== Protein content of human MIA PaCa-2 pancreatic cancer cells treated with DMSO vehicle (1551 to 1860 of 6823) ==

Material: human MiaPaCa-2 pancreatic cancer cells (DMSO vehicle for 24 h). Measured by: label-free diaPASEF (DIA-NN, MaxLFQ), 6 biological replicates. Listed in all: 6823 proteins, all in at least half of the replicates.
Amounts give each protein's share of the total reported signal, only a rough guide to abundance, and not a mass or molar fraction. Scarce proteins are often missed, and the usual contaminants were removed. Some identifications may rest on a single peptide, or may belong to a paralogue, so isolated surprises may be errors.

* GCLM, Glutamate--cysteine ligase regulatory subunit  100 ppm
* PAK1IP1, p21-activated protein kinase-interacting protein 1  100 ppm
* TMCO1, Calcium load-activated calcium channel  100 ppm
* SLC35B2, Adenosine 3'-phospho 5'-phosphosulfate transporter 1  100 ppm
* SCAMP3, Secretory carrier-associated membrane protein 3  100 ppm
* UTP14A, U3 small nucleolar RNA-associated protein 14 homolog A  100 ppm
* HACD2, Very-long-chain (3R)-3-hydroxyacyl-CoA dehydratase 2  100 ppm
* MRPS7, Small ribosomal subunit protein uS7m  100 ppm
* SGTA, Small glutamine-rich tetratricopeptide repeat-containing protein alpha  100 ppm
* RDH11, Retinol dehydrogenase 11  100 ppm
* APOO, MICOS complex subunit MIC26  100 ppm
* DPP3, Dipeptidyl peptidase 3  100 ppm
* SRSF5, Serine/arginine-rich splicing factor 5  100 ppm
* EIF2B5, Translation initiation factor eIF2B subunit epsilon  100 ppm
* PUS7, Pseudouridylate synthase 7 homolog  100 ppm
* CHLSN, Protein cholesin  100 ppm
* MAIP1, m-AAA protease-interacting protein 1, mitochondrial  100 ppm
* MRPL22, Large ribosomal subunit protein uL22m  100 ppm
* NMT1, Glycylpeptide N-tetradecanoyltransferase 1  100 ppm
* GRWD1, Glutamate-rich WD repeat-containing protein 1  100 ppm
* RHOG, Rho-related GTP-binding protein RhoG  100 ppm
* ALDH6A1, Methylmalonate-semialdehyde/malonate-semialdehyde dehydrogenase [acylating], mitochondrial  100 ppm
* DRAP1, Dr1-associated corepressor  100 ppm
* RBM10, RNA-binding protein 10  100 ppm
* KPNA2, Importin subunit alpha-1  100 ppm
* THOC1, THO complex subunit 1  100 ppm
* DNAJC3, DnaJ homolog subfamily C member 3  100 ppm
* UROD, Uroporphyrinogen decarboxylase  100 ppm
* ADNP, Activity-dependent neuroprotector homeobox protein  100 ppm
* PDIA5, Protein disulfide-isomerase A5  100 ppm
* EIF2B1, Translation initiation factor eIF2B subunit alpha  100 ppm
* STK10/SLK, Serine/threonine-protein kinase 10  100 ppm
* RPS27L, Ribosomal protein eS27-like  100 ppm
* TPP1, Tripeptidyl-peptidase 1  100 ppm
* XPOT, Exportin-T  100 ppm
* CZIB, CXXC motif containing zinc binding protein  100 ppm
* TSPAN3, Tetraspanin-3  100 ppm
* NCKAP1, Nck-associated protein 1  100 ppm
* PITPNB, Phosphatidylinositol transfer protein beta isoform  100 ppm
* LYPLAL1, Lysophospholipase-like protein 1  100 ppm
* CYP51A1, Lanosterol 14-alpha demethylase  100 ppm
* NIPSNAP3A, Protein NipSnap homolog 3A  100 ppm
* HINT1, Adenosine 5'-monophosphoramidase HINT1  100 ppm
* CD151, CD151 antigen  100 ppm
* EXOSC6, Exosome complex component MTR3  100 ppm
* ADRM1, Proteasomal ubiquitin receptor ADRM1  100 ppm
* ENAH, Protein enabled homolog  100 ppm
* PFAS, Phosphoribosylformylglycinamidine synthase  100 ppm
* TBCB, Tubulin-folding cofactor B  100 ppm
* TXNRD3, Thioredoxin reductase 3  100 ppm
* CCNK, Cyclin-K  100 ppm
* RO60, RNA-binding protein RO60  100 ppm
* SUCLA2, Succinate--CoA ligase [ADP-forming] subunit beta, mitochondrial  100 ppm
* EML4, Echinoderm microtubule-associated protein-like 4  100 ppm
* PDHX, Pyruvate dehydrogenase protein X component, mitochondrial  100 ppm
* CSDE1, Cold shock domain-containing protein E1  100 ppm
* GMFB, Glia maturation factor beta  100 ppm
* BAZ1B, Tyrosine-protein kinase BAZ1B  100 ppm
* GNE, Bifunctional UDP-N-acetylglucosamine 2-epimerase/N-acetylmannosamine kinase  100 ppm
* NDUFS6, NADH dehydrogenase [ubiquinone] iron-sulfur protein 6, mitochondrial  100 ppm
* IDH3A, Isocitrate dehydrogenase [NAD] subunit alpha, mitochondrial  100 ppm
* GMPR2, GMP reductase 2  100 ppm
* NDUFA4, Cytochrome c oxidase subunit NDUFA4  100 ppm
* JTB, Protein JTB  100 ppm
* DCXR, L-xylulose reductase  100 ppm
* PPWD1, Peptidylprolyl isomerase domain and WD repeat-containing protein 1  100 ppm
* TIMM23, Mitochondrial import inner membrane translocase subunit Tim23  100 ppm
* TNPO3, Transportin-3  100 ppm
* HCFC1, Host cell factor 1  100 ppm
* LAMTOR3, Ragulator complex protein LAMTOR3  100 ppm
* CHERP, Calcium homeostasis endoplasmic reticulum protein  100 ppm
* BMS1, Ribosome biogenesis protein BMS1 homolog  100 ppm
* NDUFAF4, NADH dehydrogenase [ubiquinone] 1 alpha subcomplex assembly factor 4  100 ppm
* QTRT1, Queuine tRNA-ribosyltransferase catalytic subunit 1  100 ppm
* TMX3, Protein disulfide-isomerase TMX3  99 ppm
* QKI, KH domain-containing RNA-binding protein QKI  99 ppm
* TMEM126A, Transmembrane protein 126A  99 ppm
* MRPL3, Large ribosomal subunit protein uL3m  99 ppm
* DCP1A, mRNA-decapping enzyme 1A  99 ppm
* ALG2, Alpha-1,3/1,6-mannosyltransferase ALG2  99 ppm
* AP3B1, AP-3 complex subunit beta-1  99 ppm
* PIPSL/PSMD4, Putative PIP5K1A and PSMD4-like protein  99 ppm
* ATAD1, Outer mitochondrial transmembrane helix translocase  99 ppm
* RHEB, GTP-binding protein Rheb  99 ppm
* CCAR1, Cell division cycle and apoptosis regulator protein 1  99 ppm
* GNA11/GNAQ, Guanine nucleotide-binding protein subunit alpha-11  99 ppm
* THOC3, THO complex subunit 3  99 ppm
* RNMT, mRNA cap guanine-N(7) methyltransferase  99 ppm
* TOP2A/TOP2B, DNA topoisomerase 2-alpha  99 ppm
* MRPL9, Large ribosomal subunit protein bL9m  98 ppm
* BCS1L, Mitochondrial chaperone BCS1  98 ppm
* CLINT1, Clathrin interactor 1  98 ppm
* GBA1, Lysosomal acid glucosylceramidase  98 ppm
* IMUP, Immortalization up-regulated protein  98 ppm
* GNAS, Guanine nucleotide-binding protein G(s) subunit alpha isoforms short  98 ppm
* MPHOSPH10, U3 small nucleolar ribonucleoprotein protein MPP10  97 ppm
* SPTLC2, Serine palmitoyltransferase 2  97 ppm
* SLC25A10, Mitochondrial dicarboxylate carrier  97 ppm
* COLGALT2, Procollagen galactosyltransferase 2  97 ppm
* ECPAS, Proteasome adapter and scaffold protein ECM29  97 ppm
* PFDN2, Prefoldin subunit 2  97 ppm
* PPP1R21, Protein phosphatase 1 regulatory subunit 21  97 ppm
* UTP18, U3 small nucleolar RNA-associated protein 18 homolog  97 ppm
* SEC63, Translocation protein SEC63 homolog  97 ppm
* MRPL12, Large ribosomal subunit protein bL12m  97 ppm
* STT3B, Dolichyl-diphosphooligosaccharide--protein glycosyltransferase subunit STT3B  97 ppm
* AKR1A1, Aldo-keto reductase family 1 member A1  97 ppm
* MRPL39, Large ribosomal subunit protein mL39  97 ppm
* PWP1, Periodic tryptophan protein 1 homolog  97 ppm
* BAX, Apoptosis regulator BAX  97 ppm
* QDPR, Dihydropteridine reductase  97 ppm
* UQCRB, Cytochrome b-c1 complex subunit 7  97 ppm
* PSPC1, Paraspeckle component 1  97 ppm
* NAA25, N-alpha-acetyltransferase 25, NatB auxiliary subunit  97 ppm
* PXN, Paxillin  97 ppm
* ATP6V1H, V-type proton ATPase subunit H  96 ppm
* NOP53, Ribosome biogenesis protein NOP53  96 ppm
* STK26/STK24, Serine/threonine-protein kinase 26  96 ppm
* RBM12, RNA-binding protein 12  96 ppm
* TMEM41B, Transmembrane protein 41B  96 ppm
* MVP, Major vault protein  96 ppm
* THOP1, Thimet oligopeptidase  96 ppm
* FMNL3/FMNL2, Formin-like protein 3  96 ppm
* IMP4, U3 small nucleolar ribonucleoprotein protein IMP4  96 ppm
* NUP107, Nuclear pore complex protein Nup107  96 ppm
* UGGT2/UGGT1, UDP-glucose:glycoprotein glucosyltransferase 2  96 ppm
* SNW1, SNW domain-containing protein 1  96 ppm
* TXNDC9, Thioredoxin domain-containing protein 9  95 ppm
* BOLA2, BolA-like protein 2  95 ppm
* EIF2AK2, Interferon-induced, double-stranded RNA-activated protein kinase  95 ppm
* MCMBP, Mini-chromosome maintenance complex-binding protein  95 ppm
* DERA, Deoxyribose-phosphate aldolase  95 ppm
* RALB, Ras-related protein Ral-B  95 ppm
* C11orf98, Uncharacterized protein C11orf98  95 ppm
* PDLIM5, PDZ and LIM domain protein 5  95 ppm
* VMA21, Vacuolar ATPase assembly integral membrane protein VMA21  95 ppm
* SPCS2, Signal peptidase complex subunit 2  95 ppm
* POFUT1, GDP-fucose protein O-fucosyltransferase 1  95 ppm
* PNO1, RNA-binding protein PNO1  95 ppm
* MTOR, Serine/threonine-protein kinase mTOR  95 ppm
* CPSF3, Cleavage and polyadenylation specificity factor subunit 3  95 ppm
* SCO2, Protein SCO2 homolog, mitochondrial  95 ppm
* COQ9, Ubiquinone biosynthesis protein COQ9, mitochondrial  95 ppm
* SIGMAR1, Sigma non-opioid intracellular receptor 1  95 ppm
* NOL9, Polynucleotide 5'-hydroxyl-kinase NOL9  94 ppm
* CTBP1, C-terminal-binding protein 1  94 ppm
* MRPS22, Small ribosomal subunit protein mS22  94 ppm
* RRP15, RRP15-like protein  94 ppm
* PRKAR1A, cAMP-dependent protein kinase type I-alpha regulatory subunit  94 ppm
* SPCS3, Signal peptidase complex subunit 3  94 ppm
* NPC2, NPC intracellular cholesterol transporter 2  94 ppm
* MRPL33, Large ribosomal subunit protein bL33m  94 ppm
* MACF1, Microtubule-actin cross-linking factor 1, isoforms 1/2/3/4/5  94 ppm
* CSRP1, Cysteine and glycine-rich protein 1  94 ppm
* SDHC, Succinate dehydrogenase cytochrome b560 subunit, mitochondrial  94 ppm
* DAP3, Small ribosomal subunit protein mS29  94 ppm
* NPLOC4, Nuclear protein localization protein 4 homolog  94 ppm
* TRAM1, Translocating chain-associated membrane protein 1  94 ppm
* COPS4, COP9 signalosome complex subunit 4  94 ppm
* FAM120A, Constitutive coactivator of PPAR-gamma-like protein 1  93 ppm
* GSPT2, Eukaryotic peptide chain release factor GTP-binding subunit ERF3B  93 ppm
* KLC1, Kinesin light chain 1  93 ppm
* MMUT, Methylmalonyl-CoA mutase, mitochondrial  93 ppm
* ATP6V0D1, V-type proton ATPase subunit d 1  93 ppm
* CRLF3, Cytokine receptor-like factor 3  93 ppm
* PRKACA/PRKACB, cAMP-dependent protein kinase catalytic subunit alpha  93 ppm
* BUD31, Protein BUD31 homolog  93 ppm
* CSTF2, Cleavage stimulation factor subunit 2  93 ppm
* SHMT1/SHMT2, Serine hydroxymethyltransferase, cytosolic  93 ppm
* DNAJC19, Mitochondrial import inner membrane translocase subunit TIM14  93 ppm
* GSTT2/GSTT2B, Glutathione S-transferase theta-2  93 ppm
* NUP155, Nuclear pore complex protein Nup155  93 ppm
* COL4A4, Collagen alpha-4(IV) chain  92 ppm, seen in 5 of 6
* SEMA3A, Semaphorin-3A  92 ppm
* MRPS6, Small ribosomal subunit protein bS6m  92 ppm
* POLE3, DNA polymerase epsilon subunit 3  92 ppm
* RP2, Protein XRP2  92 ppm
* MRPL53, Large ribosomal subunit protein mL53  92 ppm
* DOCK7, Dedicator of cytokinesis protein 7  92 ppm
* SEC23A/SEC23B, Protein transport protein Sec23A  92 ppm
* UTP11, Probable U3 small nucleolar RNA-associated protein 11  92 ppm
* DDX23, Probable ATP-dependent RNA helicase DDX23  92 ppm
* UTP20, Small subunit processome component 20 homolog  92 ppm
* NEDD8, Ubiquitin-like protein NEDD8  92 ppm
* TP53I3, Quinone oxidoreductase PIG3  92 ppm
* CNIH4, Protein cornichon homolog 4  91 ppm
* CLN3, Battenin  91 ppm
* PMM2, Phosphomannomutase 2  91 ppm
* DNAAF5, Dynein axonemal assembly factor 5  91 ppm
* ACTL6A, Actin-like protein 6A  91 ppm
* PACSIN2, Protein kinase C and casein kinase substrate in neurons protein 2  91 ppm
* SCFD1, Sec1 family domain-containing protein 1  91 ppm
* GPS1, COP9 signalosome complex subunit 1  91 ppm
* UBLCP1, Ubiquitin-like domain-containing CTD phosphatase 1  91 ppm
* DNPEP, Aspartyl aminopeptidase  91 ppm
* SAR1B, Small COPII coat GTPase SAR1B  91 ppm
* MRPL11, Large ribosomal subunit protein uL11m  91 ppm
* NUP37, Nucleoporin Nup37  91 ppm
* PPP1R2, Protein phosphatase inhibitor 2  91 ppm
* RPS6KA3, Ribosomal protein S6 kinase alpha-3  91 ppm
* SRP72, Signal recognition particle subunit SRP72  91 ppm
* DRG2, Developmentally-regulated GTP-binding protein 2  91 ppm
* ATP6V0C, V-type proton ATPase 16 kDa proteolipid subunit c  90 ppm
* BCKDHA, 2-oxoisovalerate dehydrogenase subunit alpha, mitochondrial  90 ppm
* PPIL1, Peptidyl-prolyl cis-trans isomerase-like 1  90 ppm
* PRPF31, U4/U6 small nuclear ribonucleoprotein Prp31  90 ppm
* PDCD4, Programmed cell death protein 4  90 ppm
* SPC25, Kinetochore protein Spc25  90 ppm
* MRPL24, Large ribosomal subunit protein uL24m  90 ppm
* NDUFB3, NADH dehydrogenase [ubiquinone] 1 beta subcomplex subunit 3  90 ppm
* DNAJC2, DnaJ homolog subfamily C member 2  90 ppm
* HSPA14, Heat shock 70 kDa protein 14  90 ppm
* FMNL2, Formin-like protein 2  90 ppm
* ZRANB2, Zinc finger Ran-binding domain-containing protein 2  90 ppm
* DAD1, Dolichyl-diphosphooligosaccharide--protein glycosyltransferase subunit DAD1  89 ppm
* PPP2R5D, Serine/threonine-protein phosphatase 2A 56 kDa regulatory subunit delta isoform  89 ppm
* IKBIP, Inhibitor of nuclear factor kappa-B kinase-interacting protein  89 ppm
* CTBP2/CTBP1, C-terminal-binding protein 2  89 ppm
* MRPL41, Large ribosomal subunit protein mL41  89 ppm
* PRPF4, U4/U6 small nuclear ribonucleoprotein Prp4  89 ppm
* BYSL, Bystin  89 ppm
* CBFB, Core-binding factor subunit beta  89 ppm
* PGM2, Phosphopentomutase  89 ppm
* CUL1, Cullin-1  89 ppm
* PRMT3, Protein arginine N-methyltransferase 3  89 ppm
* MEMO1, Protein MEMO1  89 ppm
* HDGFL2, Hepatoma-derived growth factor-related protein 2  89 ppm
* WDR5, WD repeat-containing protein 5  89 ppm
* KPNA4, Importin subunit alpha-3  89 ppm
* POLR1C, DNA-directed RNA polymerases I and III subunit RPAC1  89 ppm
* SHC1, SHC-transforming protein 1  88 ppm
* RMDN3, Regulator of microtubule dynamics protein 3  88 ppm
* ELP3, Elongator complex protein 3  88 ppm
* SNX5, Sorting nexin-5  88 ppm
* AHCYL1/AHCYL2, S-adenosylhomocysteine hydrolase-like protein 1  88 ppm
* VAMP2/VAMP3, Vesicle-associated membrane protein 2  88 ppm
* SRPRA, Signal recognition particle receptor subunit alpha  88 ppm
* NLE1, Notchless protein homolog 1  88 ppm
* PREP, Prolyl endopeptidase  88 ppm
* GCDH, Glutaryl-CoA dehydrogenase, mitochondrial  88 ppm
* SRP54, Signal recognition particle subunit SRP54  87 ppm
* ARL2, ADP-ribosylation factor-like protein 2  87 ppm
* UBE2E1/UBE2E3/UBE2E2, Ubiquitin-conjugating enzyme E2 E1  87 ppm
* WDR12, Ribosome biogenesis protein WDR12  87 ppm
* EFHD2/EFHD1, EF-hand domain-containing protein D2  87 ppm
* LLPH, Protein LLP homolog  87 ppm
* RAB5IF, GEL complex subunit OPTI  87 ppm
* NOP10, H/ACA ribonucleoprotein complex subunit 3  87 ppm
* GPX8, Probable glutathione peroxidase 8  87 ppm
* NIPSNAP1, Protein NipSnap homolog 1  87 ppm
* SPRY4, Protein sprouty homolog 4  87 ppm
* GPD1L, Glycerol-3-phosphate dehydrogenase 1-like protein  87 ppm
* DNAJA3, DnaJ homolog subfamily A member 3, mitochondrial  87 ppm
* TWF2, Twinfilin-2  87 ppm
* DNAJC7, DnaJ homolog subfamily C member 7  87 ppm
* MEPCE, 7SK snRNA methylphosphate capping enzyme  86 ppm
* RRAGC, Ras-related GTP-binding protein C  86 ppm
* MSH6, DNA mismatch repair protein Msh6  86 ppm
* NOL10, Nucleolar protein 10  86 ppm
* AP1S2/AP1S1/AP1S3, AP-1 complex subunit sigma-2  86 ppm
* TP53BP1, TP53-binding protein 1  86 ppm
* NCLN, BOS complex subunit NCLN  86 ppm
* GMFG/GMFB, Glia maturation factor gamma  86 ppm
* MAK16, Protein MAK16 homolog  86 ppm
* NFS1, Cysteine desulfurase  86 ppm
* COX15, Heme A synthase COX15  86 ppm
* TMOD3, Tropomodulin-3  86 ppm
* TMEM209, Transmembrane protein 209  86 ppm
* SERPINE1, Plasminogen activator inhibitor 1  86 ppm
* DPH5, Diphthine methyl ester synthase  86 ppm
* AKAP9, A-kinase anchor protein 9  86 ppm
* URB2, Unhealthy ribosome biogenesis protein 2 homolog  85 ppm
* HTATIP2, Protein HTATIP2  85 ppm
* NIBAN1, Protein Niban 1  85 ppm
* RBM34, RNA-binding protein 34  85 ppm
* CFDP1, Craniofacial development protein 1  85 ppm
* ATP6V1C1, V-type proton ATPase subunit C 1  85 ppm
* SRP19, Signal recognition particle 19 kDa protein  85 ppm
* GPKOW, G-patch domain and KOW motifs-containing protein  85 ppm
* DUT, Deoxyuridine 5'-triphosphate nucleotidohydrolase, mitochondrial  85 ppm
* NUP133, Nuclear pore complex protein Nup133  85 ppm
* PLPP1, Phospholipid phosphatase 1  85 ppm
* KPNA5/KPNA6/KPNA1, Importin subunit alpha-6  85 ppm
* SKI, Ski oncogene  85 ppm
* BOLA3, BolA-like protein 3  85 ppm
* GSTM3/GSTM2, Glutathione S-transferase Mu 3  85 ppm
* ITGA3, Integrin alpha-3  85 ppm
* NSFL1C, NSFL1 cofactor p47  84 ppm
* THOC7, THO complex subunit 7  84 ppm
* PLOD1, Procollagen-lysine,2-oxoglutarate 5-dioxygenase 1  84 ppm
* GOLT1B, Vesicle transport protein GOT1B  84 ppm
* NUP88, Nuclear pore complex protein Nup88  84 ppm
* NDUFS4, NADH dehydrogenase [ubiquinone] iron-sulfur protein 4, mitochondrial  84 ppm
* CYHR1, Cysteine and histidine-rich protein 1  84 ppm
* ASMTL, Probable bifunctional dTTP/UTP pyrophosphatase/methyltransferase protein  84 ppm
* TBCD, Tubulin-specific chaperone D  84 ppm
* GNL2, Nucleolar GTP-binding protein 2  84 ppm
* DCAF13, DDB1- and CUL4-associated factor 13  84 ppm
* MCU, Calcium uniporter protein, mitochondrial  84 ppm
* MRPL44, Large ribosomal subunit protein mL44  84 ppm
* UCHL5, Ubiquitin carboxyl-terminal hydrolase isozyme L5  84 ppm
* SCCPDH, Saccharopine dehydrogenase-like oxidoreductase  84 ppm
* TOR1AIP1, Torsin-1A-interacting protein 1  84 ppm
* DDX54, ATP-dependent RNA helicase DDX54  84 ppm
* SLTM, SAFB-like transcription modulator  84 ppm
* OTUD6B, Deubiquitinase OTUD6B  84 ppm
* ERI3, ERI1 exoribonuclease 3  84 ppm
* SF3B6, Splicing factor 3B subunit 6  84 ppm
* POLR2E, DNA-directed RNA polymerases I, II, and III subunit RPABC1  84 ppm
* SNRPC, U1 small nuclear ribonucleoprotein C  84 ppm